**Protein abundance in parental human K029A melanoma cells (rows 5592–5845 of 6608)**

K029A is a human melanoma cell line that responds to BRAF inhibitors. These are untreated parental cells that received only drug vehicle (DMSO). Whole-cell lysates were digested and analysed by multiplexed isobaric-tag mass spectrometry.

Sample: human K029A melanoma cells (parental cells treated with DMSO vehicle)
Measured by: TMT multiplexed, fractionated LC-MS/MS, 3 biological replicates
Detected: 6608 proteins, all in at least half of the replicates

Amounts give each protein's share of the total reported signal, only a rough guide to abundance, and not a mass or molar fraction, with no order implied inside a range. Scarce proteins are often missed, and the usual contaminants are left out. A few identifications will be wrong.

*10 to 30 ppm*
ABL1 – Tyrosine-protein kinase ABL1 [P00519]
ACTR6 – Actin-related protein 6 [Q9GZN1]
AEBP1 – Adipocyte enhancer-binding protein 1 [Q8IUX7]
AK4 – Adenylate kinase 4, mitochondrial [P27144]
AKR7A2 – Aflatoxin B1 aldehyde reductase member 2 [O43488]
AKT1S1 – Proline-rich AKT1 substrate 1 [Q96B36]
ALG13 – UDP-N-acetylglucosamine transferase subunit ALG13 [Q9NP73]
AMACR – Alpha-methylacyl-CoA racemase [Q9UHK6]
ANAPC16 – Anaphase-promoting complex subunit 16 [Q96DE5]
ANK3 – Ankyrin-3 [Q12955]
ANKRD11 – Ankyrin repeat domain-containing protein 11 [Q6UB99]
ANKRD16 – Ankyrin repeat domain-containing protein 16 [Q6P6B7]
ANKRD40 – Ankyrin repeat domain-containing protein 40 [Q6AI12]
ANO6 – Anoctamin-6 [Q4KMQ2]
AP1AR – AP-1 complex-associated regulatory protein [Q63HQ0]
AP1S1 – AP complex subunit sigma [H7C1E4]
APH1A – Gamma-secretase subunit APH-1A [Q96BI3]
APP – Amyloid-beta precursor protein [P05067]
ASH1L – Histone-lysine N-methyltransferase ASH1L [Q9NR48]
ATF1 – Cyclic AMP-dependent transcription factor ATF-1 [P18846]
ATP6V1G1 – V-type proton ATPase subunit G 1 [O75348]
B4GAT1 – Beta-1,4-glucuronyltransferase 1 [O43505]
BIRC7 – Baculoviral IAP repeat-containing protein 7 [Q96CA5]
BLOC1S3 – Biogenesis of lysosome-related organelles complex 1 subunit 3 [Q6QNY0]
BOD1 – Biorientation of chromosomes in cell division protein 1 [Q96IK1]
BRD7 – Bromodomain-containing protein 7 [Q9NPI1]
BRMS1L – Breast cancer metastasis-suppressor 1-like protein [Q5PSV4]
BRPF1 – Peregrin [P55201]
BTBD1 – BTB/POZ domain-containing protein 1 [Q9H0C5]
BTN2A1 – Butyrophilin subfamily 2 member A1 [Q7KYR7]
C11orf54 – Ester hydrolase C11orf54 [Q9H0W9]
C2CD3 – C2 domain-containing protein 3 [Q4AC94]
CANT1 – Soluble calcium-activated nucleotidase 1 [Q8WVQ1]
CAPN5 – Calpain-5 [E7EV01]
CASP6 – Caspase-6 [P55212]
CCDC71L – Coiled-coil domain-containing protein 71L [Q8N9Z2]
CCNYL1 – Cyclin-Y-like protein 1 [Q8N7R7]
CD58 – Lymphocyte function-associated antigen 3 [P19256]
CENPU – Centromere protein U [Q71F23]
CEP192 – Centrosomal protein of 192 kDa [Q8TEP8]
CEP44 – Centrosomal protein of 44 kDa [Q9C0F1]
CHST10 – Carbohydrate sulfotransferase 10 [O43529]
CHTF18 – Chromosome transmission fidelity protein 18 homolog [A0A0D9SF58]
CIRBP – Cold-inducible RNA-binding protein [Q14011]
CLASRP – CLK4-associating serine/arginine rich protein [Q8N2M8]
CLK2 – Dual specificity protein kinase CLK2 [P49760]
CLN6 – Ceroid-lipofuscinosis neuronal protein 6 [Q9NWW5]
CLNS1A – Methylosome subunit pICln [P54105]
CLTB – Clathrin light chain B [P09497]
CNTRL – Centriolin [Q7Z7A1]
COL4A2 – Collagen alpha-2(IV) chain [P08572]
COL9A3 – Collagen alpha-3(IX) chain [Q14050]
COPE – Coatomer protein complex, subunit epsilon, isoform CRA_g [M0QXB4]
COPZ1 – Coatomer subunit zeta-1 [F8VVA7]
CORO1A – Coronin-1A [P31146]
COX6B1 – Cytochrome c oxidase subunit 6B1 [P14854]
CTSS – Cathepsin S [P25774]
CUTA – Protein CutA [O60888]
CUTC – Copper homeostasis protein cutC homolog [Q9NTM9]
DCK – Deoxycytidine kinase [D6RFG8]
DCUN1D3 – DCN1-like protein 3 [Q8IWE4]
DCUN1D4 – DCN1-like protein 4 [Q92564]
DDRGK1 – DDRGK domain-containing protein 1 [Q96HY6]
DDX28 – Probable ATP-dependent RNA helicase DDX28 [Q9NUL7]
DUSP11 – RNA/RNP complex-1-interacting phosphatase [O75319]
DVL2 – Segment polarity protein dishevelled homolog DVL-2 [O14641]
DYNC2LI1 – Cytoplasmic dynein 2 light intermediate chain 1 [Q8TCX1]
E2F4 – Transcription factor E2F4 [Q16254]
EEIG2 – EEIG family member 2 [Q5T8I3]
ELOVL1 – Very long chain fatty acid elongase 1 [Q9BW60]
ENTR1 – Endosome-associated-trafficking regulator 1 [Q96C92]
ENY2 – Transcription and mRNA export factor ENY2 [Q9NPA8]
ESCO1 – N-acetyltransferase ESCO1 [Q5FWF5]
FAM117B – Protein FAM117B [Q6P1L5]
FAS – Tumor necrosis factor receptor superfamily member 6 [P25445]
FBXO3 – F-box only protein 3 [Q9UK99]
FERMT1 – Fermitin family homolog 1 [Q9BQL6]
FMC1 – Protein FMC1 homolog [Q96HJ9]
FPGT – Fucose-1-phosphate guanylyltransferase [O14772]
FSTL1 – Follistatin-related protein 1 [Q12841]
FZD1 – Frizzled-1 [Q9UP38]
GAMT – Guanidinoacetate N-methyltransferase [Q14353]
GFER – FAD-linked sulfhydryl oxidase ALR [P55789]
GNB2 – Guanine nucleotide-binding protein G(I)/G(S)/G(T) subunit beta-2 [P62879]
GNPDA2 – Glucosamine-6-phosphate deaminase 2 [Q8TDQ7]
GPT2 – Alanine aminotransferase 2 [Q8TD30]
HDAC7 – Histone deacetylase 7 [Q8WUI4]
HEBP2 – Heme-binding protein 2 [Q9Y5Z4]
HEG1 – Protein HEG homolog 1 [Q9ULI3]
HEXIM1 – Protein HEXIM1 [O94992]
HOMER1 – Homer protein homolog 1 [Q86YM7]
IFFO1 – Intermediate filament family orphan 1 [A0A087WZ16]
IL1RAP – Interleukin-1 receptor accessory protein [Q9NPH3]
IPPK – Inositol-pentakisphosphate 2-kinase [Q9H8X2]
ITGB4 – Integrin beta-4 [P16144]
KATNAL1 – Katanin p60 ATPase-containing subunit A-like 1 [Q9BW62]
KATNBL1 – KATNB1-like protein 1 [Q9H079]
KDM4B – Lysine-specific demethylase 4B [F5GX28]
KIFC3 – Kinesin-like protein KIFC3 [Q9BVG8]
KLC3 – Kinesin light chain 3 [Q6P597]
KLHL12 – Kelch-like protein 12 [Q53G59]
LAMP2 – Lysosome-associated membrane glycoprotein 2 [P13473]
LIMCH1 – LIM and calponin homology domains-containing protein 1 [G5EA03]
LOC400499 – Uncharacterized protein [M0R1J3]
LRP6 – Low-density lipoprotein receptor-related protein 6 [O75581]
LRRC8C – Volume-regulated anion channel subunit LRRC8C [Q8TDW0]
LYRM7 – Complex III assembly factor LYRM7 [Q5U5X0]
LYSMD2 – LysM and putative peptidoglycan-binding domain-containing protein 2 [Q8IV50]
MAGEA3 – Melanoma-associated antigen 3 [P43357]
MAN1A2 – Mannosyl-oligosaccharide 1,2-alpha-mannosidase IB [O60476]
MAP3K6 – Mitogen-activated protein kinase kinase kinase 6 [O95382]
MAPT – Microtubule-associated protein [A0A0G2JS76]
MARK3 – Non-specific serine/threonine protein kinase [J3KNR0]
MBLAC2 – Acyl-coenzyme A thioesterase MBLAC2 [Q68D91]
MEAK7 – MTOR-associated protein MEAK7 [Q6P9B6]
MED29 – Intersex-like (Drosophila) [B4DUA7]
MED30 – Mediator of RNA polymerase II transcription subunit 30 [Q96HR3]
METTL26 – Methyltransferase-like 26 [Q96S19]
MIS18BP1 – Mis18-binding protein 1 [Q6P0N0]
MLKL – Mixed lineage kinase domain-like protein [Q8NB16]
MLLT6 – Protein AF-17 [P55198]
MMADHC – Methylmalonic aciduria and homocystinuria type D protein, mitochondrial [F8WEC0]
MMTAG2 – Multiple myeloma tumor-associated protein 2 [Q9BU76]
MOCS1 – Molybdenum cofactor biosynthesis protein 1 [Q9NZB8]
MORC2 – ATPase MORC2 [Q9Y6X9]
MRPS34 – 28S ribosomal protein S34, mitochondrial [C9JJ19]
MTFP1 – Mitochondrial fission process protein 1 [Q9UDX5]
MTMR6 – Phosphatidylinositol-3,5-bisphosphate 3-phosphatase MTMR6 [Q9Y217]
MTO1 – 5-taurinomethyluridine-[tRNA] synthase subunit MTO1, mitochondrial [Q9Y2Z2]
MTPN – Myotrophin [P58546]
MYO9A – Unconventional myosin-IXa [B2RTY4]
NANP – N-acylneuraminate-9-phosphatase [Q8TBE9]
NCKAP5L – Nck-associated protein 5-like [Q9HCH0]
NDRG1 – Protein NDRG1 [Q92597]
NDUFA12 – NADH dehydrogenase [ubiquinone] 1 alpha subcomplex subunit 12 [Q9UI09]
NEK1 – Serine/threonine-protein kinase Nek1 [Q96PY6]
NME3 – Nucleoside diphosphate kinase 3 [Q13232]
NOCT – Nocturnin [Q9UK39]
NOMO3 – Nodal modulator 3 [J3KN36]
NR1H2 – Oxysterols receptor LXR-beta [P55055]
NR2F6 – Nuclear receptor subfamily 2 group F member 6 [P10588]
NRF1 – Nuclear respiratory factor 1 [Q16656]
NRM – Nurim [Q8IXM6]
NSMCE1 – Non-structural maintenance of chromosomes element 1 homolog [Q8WV22]
NUDT16 – U8 snoRNA-decapping enzyme [Q96DE0]
NUS1 – Dehydrodolichyl diphosphate synthase complex subunit NUS1 [Q96E22]
OXNAD1 – Oxidoreductase NAD-binding domain-containing protein 1 [C9JLB7]
OXSM – 3-oxoacyl-[acyl-carrier-protein] synthase, mitochondrial [Q9NWU1]
P3H3 – Prolyl 3-hydroxylase 3 [Q8IVL6]
PAGE5 – P antigen family member 5 [Q96GU1]
PATZ1 – POZ-, AT hook-, and zinc finger-containing protein 1 [Q9HBE1]
PCBD1 – Pterin-4-alpha-carbinolamine dehydratase [P61457]
PCBP4 – Poly(rC)-binding protein 4 [P57723]
PDCD2 – Programmed cell death protein 2 [Q16342]
PDK1 – [Pyruvate dehydrogenase (acetyl-transferring)] kinase isozyme 1, mitochondrial [Q15118]
PDPK1 – 3-phosphoinositide-dependent protein kinase 1 [O15530]
PET100 – Protein PET100 homolog, mitochondrial [P0DJ07]
PEX11B – Peroxisomal membrane protein 11B [O96011]
PFKFB4 – 6-phosphofructo-2-kinase/fructose-2,6-bisphosphatase 4 [Q16877]
PHF21A – PHD finger protein 21A [Q96BD5]
PIGA – Phosphatidylinositol N-acetylglucosaminyltransferase subunit A [P37287]
PIGK – GPI-anchor transamidase [Q92643]
PIMREG – Protein PIMREG [I3L156]
PJA2 – E3 ubiquitin-protein ligase Praja-2 [O43164]
PLA2G15 – Lysosomal phospholipase A and acyltransferase [Q8NCC3]
PLAT – Tissue-type plasminogen activator [P00750]
PLPP6 – Polyisoprenoid diphosphate/phosphate phosphohydrolase PLPP6 [Q8IY26]
PMF1 – Polyamine-modulated factor 1 [Q6P1K2]
POLDIP2 – Polymerase delta-interacting protein 2 [Q9Y2S7]
POLR2C – DNA-directed RNA polymerase II subunit RPB3 [P19387]
POLR2M – DNA-directed RNA polymerase II subunit GRINL1A, isoforms 4/5 [Q6EEV4]
POU2F1 – POU domain, class 2, transcription factor 1 [P14859]
PRKCA – Protein kinase C alpha type [P17252]
PRKCZ – Protein kinase C zeta type [Q05513]
PRNP – Major prion protein [P04156]
PSMG1 – Proteasome assembly chaperone 1 [O95456]
PWWP2A – PWWP domain-containing protein 2A [Q96N64]
R3HDM2 – R3H domain-containing protein 2 [B5MCG9]
RASSF7 – Ras association domain-containing protein 7 [Q02833]
RCAN3 – Calcipressin-3 [Q9UKA8]
RGS20 – Regulator of G-protein signaling 20 [O76081]
RHPN2 – Rhophilin-2 [Q8IUC4]
RNF34 – E3 ubiquitin-protein ligase RNF34 [H7BYJ1]
RNGTT – mRNA-capping enzyme [O60942]
SARAF – Store-operated calcium entry-associated regulatory factor [H0YBH7]
SDC2 – Syndecan-2 [P34741]
SDR39U1 – Epimerase family protein SDR39U1 [Q9NRG7]
SDSL – Serine dehydratase-like [Q96GA7]
SENP6 – Sentrin-specific protease 6 [Q9GZR1]
SETD1B – Histone-lysine N-methyltransferase SETD1B [Q9UPS6]
SFT2D3 – Vesicle transport protein SFT2C [Q587I9]
SGPP1 – Sphingosine-1-phosphate phosphatase 1 [Q9BX95]
SH2B3 – SH2B adapter protein 3 [Q9UQQ2]
SIN3B – Paired amphipathic helix protein Sin3b [O75182]
SLC24A5 – Sodium/potassium/calcium exchanger 5 [Q71RS6]
SLC2A1 – Solute carrier family 2, facilitated glucose transporter member 1 [P11166]
SLC30A7 – Zinc transporter 7 [Q8NEW0]
SLC35E1 – Solute carrier family 35 member E1 [Q96K37]
SMCR8 – Guanine nucleotide exchange protein SMCR8 [Q8TEV9]
SMG5 – Nonsense-mediated mRNA decay factor SMG5 [Q9UPR3]
SNX11 – Sorting nexin-11 [Q9Y5W9]
SNX24 – Sorting nexin-24 [A8MXB7]
SNX29 – Sorting nexin-29 [Q8TEQ0]
SP2 – Transcription factor Sp2 [Q02086]
SRPX – Sushi repeat-containing protein SRPX [P78539]
SSR3 – Translocon-associated protein subunit gamma [Q9UNL2]
SSX2IP – Afadin- and alpha-actinin-binding protein [Q9Y2D8]
STARD13 – StAR-related lipid transfer protein 13 [Q9Y3M8]
STEEP1 – STING ER exit protein [Q9H5V9]
STX10 – Syntaxin-10 [O60499]
STXBP4 – Syntaxin-binding protein 4 [Q6ZWJ1]
TAF11 – Transcription initiation factor TFIID subunit 11 [Q15544]
TAF6L – TAF6-like RNA polymerase II p300/CBP-associated factor-associated factor 65 kDa subunit 6L [Q9Y6J9]
TAF8 – Transcription initiation factor TFIID subunit 8 [Q7Z7C8]
TAPT1 – Transmembrane anterior posterior transformation protein 1 homolog [Q6NXT6]
TBPL1 – TATA box-binding protein-like 1 [P62380]
TDRKH – Tudor and KH domain-containing protein [F6TB26]
TENT4A – Terminal nucleotidyltransferase 4A [Q5XG87]
TESK2 – Dual specificity testis-specific protein kinase 2 [Q96S53]
TFDP1 – Transcription factor Dp-1 [Q14186]
TGFB1I1 – Transforming growth factor beta-1-induced transcript 1 protein [O43294]
THEMIS2 – Protein THEMIS2 [Q5TEJ8]
TJAP1 – Tight junction-associated protein 1 [Q5JTD0]
TLR3 – Toll-like receptor 3 [O15455]
TMEM164 – Transmembrane protein 164 [Q5U3C3]
TMEM259 – Membralin [Q4ZIN3]
TMEM38B – Trimeric intracellular cation channel type B [Q9NVV0]
TMEM59 – Transmembrane protein 59 [Q9BXS4]
TMEM9 – Transmembrane protein 9 [B1ALM5]
TMEM97 – Sigma intracellular receptor 2 [Q5BJF2]
TOMM22 – Mitochondrial import receptor subunit TOM22 homolog [Q9NS69]
TRAPPC1 – Trafficking protein particle complex subunit 1 [Q9Y5R8]
TSC22D4 – TSC22 domain family protein 4 [Q9Y3Q8]
TSPAN9 – Tetraspanin [B5MD23]
TTC39C – Tetratricopeptide repeat protein 39C [Q8N584]
TTL – Tubulin--tyrosine ligase [Q8NG68]
UBE2G2 – Ubiquitin-conjugating enzyme E2 G2 [P60604]
UBP1 – Upstream-binding protein 1 [Q9NZI7]
UQCC4 – Ubiquinol-cytochrome c reductase complex assembly factor 4 [Q4G0I0]
USE1 – Vesicle transport protein USE1 [Q9NZ43]
USP11 – Ubiquitin carboxyl-terminal hydrolase 11 [P51784]
UTP23 – rRNA-processing protein UTP23 homolog [Q9BRU9]
VGF – Neurosecretory protein VGF [O15240]
YTHDC1 – YTH domain-containing protein 1 [J3QR07]
ZBTB3 – Zinc finger and BTB domain-containing protein 3 [Q9H5J0]
ZCCHC4 – rRNA N(6)-adenosine-methyltransferase ZCCHC4 [Q9H5U6]
ZDHHC13 – Palmitoyltransferase ZDHHC13 [Q8IUH4]
ZDHHC6 – Palmitoyltransferase ZDHHC6 [Q9H6R6]
ZNF131 – Zinc finger protein 131 [P52739]
ZNF639 – Zinc finger protein 639 [Q9UID6]
ZNF654 – Zinc finger protein 654 [Q8IZM8]
ZNF770 – Zinc finger protein 770 [Q6IQ21]
ZNHIT1 – Zinc finger HIT domain-containing protein 1 [O43257]
ZNRF1 – E3 ubiquitin-protein ligase ZNRF1 [Q8ND25]